**A0A3Q2U5G8 (Uncharacterized protein) in Gallus gallus**

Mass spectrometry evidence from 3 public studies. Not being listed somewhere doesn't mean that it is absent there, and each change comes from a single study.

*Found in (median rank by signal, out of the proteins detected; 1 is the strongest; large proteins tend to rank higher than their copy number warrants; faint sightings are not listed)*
chondrogenic micromass culture; no. 770 of 5900 (1 study)
bursa of Fabricius (Gallus gallus with Reticuloendotheliosis virus); no. 1000 of 5600 (1 study)
midbrain; no. 1200 of 5800 (1 study)

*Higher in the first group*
chondrogenic micromass cultures from chicken embryonic limb bud chondroprogenitor cells; day 15 vs day 1 of chondrogenic culture: 1.8-fold (n=3)
chondrogenic micromass cultures from chicken embryonic limb bud chondroprogenitor cells; day 6 vs day 1 of chondrogenic culture: 1.9-fold (n=3)